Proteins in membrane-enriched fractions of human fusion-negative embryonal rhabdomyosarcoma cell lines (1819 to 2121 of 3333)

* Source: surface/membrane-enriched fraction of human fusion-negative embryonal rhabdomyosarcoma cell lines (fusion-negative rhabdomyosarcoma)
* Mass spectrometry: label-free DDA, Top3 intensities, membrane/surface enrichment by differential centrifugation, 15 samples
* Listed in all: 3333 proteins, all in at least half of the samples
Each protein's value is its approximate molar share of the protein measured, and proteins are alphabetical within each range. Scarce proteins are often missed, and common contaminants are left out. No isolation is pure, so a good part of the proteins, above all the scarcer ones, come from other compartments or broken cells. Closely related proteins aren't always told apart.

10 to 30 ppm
* AAK1 [Q2M2I8]
* AATF [Q9NY61]
* ABCB7 [O75027]
* ABI2 [Q9NYB9]
* ABRAXAS2 [Q15018]
* ACADVL [P49748]
* ACTR2 [P61160]
* AGPAT1 [Q99943]
* AHCYL2 [Q96HN2]
* AKAP13 [Q12802]
* ALCAM [Q13740]
* ALDH18A1 [P54886]
* ALG11 [Q2TAA5]
* ANAPC1 [Q9H1A4]
* ANKLE2 [Q86XL3]
* ANTXR2 [P58335]
* ANXA4 [P09525]
* AP1G1 [O43747]
* AP1S2 [P56377]
* APLP2 [Q06481]
* ARF4 [P18085]
* ARFRP1 [Q13795]
* ARHGEF1 [Q92888]
* ARHGEF10 [O15013]
* ASCC3 [Q8N3C0]
* ATL1 [Q8WXF7]
* ATP13A3 [Q9H7F0]
* ATP6V1D [Q9Y5K8]
* ATXN10 [Q9UBB4]
* BABAM2 [Q9NXR7]
* BANF1 [O75531]
* BMPR1A [P36894]
* BMS1 [Q14692]
* BYSL [Q13895]
* C8orf33 [Q9H7E9]
* CACFD1 [Q9UGQ2]
* CADM4 [Q8NFZ8]
* CALU [O43852]
* CAP2 [P40123]
* CASK [O14936]
* CCDC12 [Q8WUD4]
* CCDC124 [Q96CT7]
* CCDC134 [Q9H6E4]
* CCDC51 [Q96ER9]
* CCNY [Q8ND76]
* CDC42BPB [Q9Y5S2]
* CDK11B/CDK11A [P21127]
* CFAP20 [Q9Y6A4]
* CHMP3 [Q9Y3E7]
* CISD1 [Q9NZ45]
* CKB [P12277]
* CLCC1 [Q96S66]
* CLCN3 [P51790]
* CLIC1 [O00299]
* CNNM3 [Q8NE01]
* COG3 [Q96JB2]
* COX20 [Q5RI15]
* CRTAP [O75718]
* CSTF2T [Q9H0L4]
* CTR9 [Q6PD62]
* CTSA [P10619]
* CUL4A [Q13619]
* CWC15 [Q9P013]
* CWC22 [Q9HCG8]
* CYRIB [Q9NUQ9]
* DHODH [Q02127]
* DIABLO [Q9NR28]
* DLAT [P10515]
* DLG1 [Q12959]
* DNAJC19 [Q96DA6]
* DOCK6 [Q96HP0]
* DOCK7 [Q96N67]
* DPY19L4 [Q7Z388]
* DPY30 [Q9C005]
* DSP [P15924]
* DYNLL2 [Q96FJ2]
* DYNLRB1/DYNLRB2 [Q9NP97]
* DYNLT1 [P63172]
* EIF1AD [Q8N9N8]
* EIF2B1 [Q14232]
* EIF4E2 [O60573]
* EIF5A/EIF5AL1 [P63241]
* ELMOD2 [Q8IZ81]
* EMC2 [Q15006]
* EPB41L5 [Q9HCM4]
* EPHA4 [P54764]
* ERBIN [Q96RT1]
* EXOC4 [Q96A65]
* EXOSC2 [Q13868]
* EXOSC8 [Q96B26]
* EXOSC9 [Q06265]
* FAM114A1 [Q8IWE2]
* FAM98A [Q8NCA5]
* FAT1 [Q14517]
* FTL [P02792]
* FXYD6 [Q9H0Q3]
* GASK1B [Q6UWH4]
* GATAD2B [Q8WXI9]
* GET4 [Q7L5D6]
* GLCE [O94923]
* GLUD1/GLUD2 [P00367]
* GNB4 [Q9HAV0]
* GNPAT [O15228]
* GOLPH3 [Q9H4A6]
* GPAT4 [Q86UL3]
* GSN [P06396]
* H2AC21 [Q8IUE6]
* HIGD2A [Q9BW72]
* HIP1 [O00291]
* HMOX1 [P09601]
* HPCAL1 [P37235]
* IARS1 [P41252]
* IGF1R [P08069]
* IK [Q13123]
* INTS1 [Q8N201]
* JAM2 [P57087]
* KCMF1 [Q9P0J7]
* KCTD12 [Q96CX2]
* KDELR1 [P24390]
* KPNA3 [O00505]
* LAMTOR5 [O43504]
* LDAH [Q9H6V9]
* LIG3 [P49916]
* LPCAT4 [Q643R3]
* LSM12 [Q3MHD2]
* LTN1 [O94822]
* MACO1 [Q8N5G2]
* MAD1L1 [Q9Y6D9]
* MAN2A2 [P49641]
* MAP4 [P27816]
* MAP7D1 [Q3KQU3]
* MAPK1 [P28482]
* MARK2 [Q7KZI7]
* MBD3 [O95983]
* MBOAT7 [Q96N66]
* MCU [Q8NE86]
* MED20 [Q9H944]
* MEGF10 [Q96KG7]
* METAP2 [P50579]
* MFAP1 [P55081]
* MFN1 [Q8IWA4]
* MFN2 [O95140]
* MLF2 [Q15773]
* MRPL12 [P52815]
* MRPL45 [Q9BRJ2]
* MRPL47 [Q9HD33]
* MRPS16 [Q9Y3D3]
* MRPS17 [Q9Y2R5]
* MRPS2 [Q9Y399]
* MRPS22 [P82650]
* MRPS28 [Q9Y2Q9]
* MRPS34 [P82930]
* MSI1 [O43347]
* MSI2 [Q96DH6]
* MTFP1 [Q9UDX5]
* MTMR9 [Q96QG7]
* MTX2 [O75431]
* MYL1 [P05976]
* NCAPD3 [P42695]
* NDUFA2 [O43678]
* NDUFS3 [O75489]
* NDUFS8 [O00217]
* NDUFV2 [P19404]
* NEMF [O60524]
* NGDN [Q8NEJ9]
* NHERF1 [O14745]
* NIP7 [Q9Y221]
* NMT1 [P30419]
* NOC3L [Q8WTT2]
* NOC4L [Q9BVI4]
* NOL10 [Q9BSC4]
* NOP16 [Q9Y3C1]
* NRDC [O43847]
* NUCKS1 [Q9H1E3]
* NUP62 [P37198]
* ODR4 [Q5SWX8]
* ORMDL3 [Q8N138]
* PAFAH1B1 [P43034]
* PALLD [Q8WX93]
* PAXBP1 [Q9Y5B6]
* PBRM1 [Q86U86]
* PDAP1 [Q13442]
* PDCD5 [O14737]
* PDS5A [Q29RF7]
* PEF1 [Q9UBV8]
* PFDN6 [O15212]
* PGD [P52209]
* PIGG [Q5H8A4]
* PIGU [Q9H490]
* PLD1 [Q13393]
* POGZ [Q7Z3K3]
* POLD1 [P28340]
* POLR1A [O95602]
* POLR2H [P52434]
* POM121C [A8CG34]
* PPFIBP1 [Q86W92]
* PPIE [Q9UNP9]
* PPP6R1 [Q9UPN7]
* PRDX6 [P30041]
* PRMT1 [Q99873]
* PRP4K [Q13523]
* PRPF38B [Q5VTL8]
* PSAP [P07602]
* PSMA4 [P25789]
* PSMA6 [P60900]
* PSMB1 [P20618]
* PSMB3 [P49720]
* PSMC1 [P62191]
* PSMD12 [O00232]
* PSMD14 [O00487]
* PSMD4 [P55036]
* PSMD7 [P51665]
* PTCD3 [Q96EY7]
* PTP4A2 [Q12974]
* PUM3 [Q15397]
* PURB [Q96QR8]
* PYCR2 [Q96C36]
* RAB30 [Q15771]
* RAB31 [Q13636]
* RAB4A [P20338]
* RABL6 [Q3YEC7]
* RAD21 [O60216]
* RAD50 [Q92878]
* RAE1 [P78406]
* RAF1 [P04049]
* RBM38 [Q9H0Z9]
* RBMS1 [P29558]
* RBX1 [P62877]
* RDH14 [Q9HBH5]
* REEP4 [Q9H6H4]
* RELA [Q04206]
* RHBDD2 [Q6NTF9]
* RNF11 [Q9Y3C5]
* RNF13 [O43567]
* RNF2 [Q99496]
* RNF24 [Q9Y225]
* ROCK2 [O75116]
* RPF1 [Q9H9Y2]
* RRP8 [O43159]
* RRP9 [O43818]
* S100A10 [P60903]
* SAP30BP [Q9UHR5]
* SARNP [P82979]
* SBDS [Q9Y3A5]
* SC5D [O75845]
* SCAF4 [O95104]
* SCAF8 [Q9UPN6]
* SEMA4C [Q9C0C4]
* SGCB [Q16585]
* SHISA2 [Q6UWI4]
* SIN3A [Q96ST3]
* SKP1 [P63208]
* SLC25A4 [P12235]
* SLC35A4 [L0R6Q1]
* SLC5A6 [Q9Y289]
* SMARCD3 [Q6STE5]
* SMPD4 [Q9NXE4]
* SNTB1 [Q13884]
* SNX17 [Q15036]
* SNX2 [O60749]
* SNX27 [Q96L92]
* SPRY2 [O43597]
* SPTLC2 [O15270]
* SSBP1 [Q04837]
* STRIP1 [Q5VSL9]
* TAGLN2 [P37802]
* TBL3 [Q12788]
* TGOLN2 [O43493]
* TIMM13 [Q9Y5L4]
* TMEM209 [Q96SK2]
* TMEM222 [Q9H0R3]
* TMEM259 [Q4ZIN3]
* TMEM70 [Q9BUB7]
* TPT1 [P13693]
* TRABD [Q9H4I3]
* TRAP1 [Q12931]
* TRAPPC5 [Q8IUR0]
* TRIO [O75962]
* TRMT112 [Q9UI30]
* TRMT6 [Q9UJA5]
* TVP23C/TVP23B [Q96ET8]
* TXLNA [P40222]
* UBAP2L [Q14157]
* UBE2I [P63279]
* UBE2J1 [Q9Y385]
* UBE2M [P61081]
* UBE2N [P61088]
* UBL4A [P11441]
* UBTF [P17480]
* UFL1 [O94874]
* UNC13C [Q8NB66]
* UQCRFS1/UQCRFS1P1 [P47985]
* USO1 [O60763]
* USP30 [Q70CQ3]
* VPS18 [Q9P253]
* VPS28 [Q9UK41]
* VPS51 [Q9UID3]
* WARS1 [P23381]
* WASF2 [Q9Y6W5]
* WDR82 [Q6UXN9]
* XPR1 [Q9UBH6]
* ZC3HC1 [Q86WB0]
* ZDHHC5 [Q9C0B5]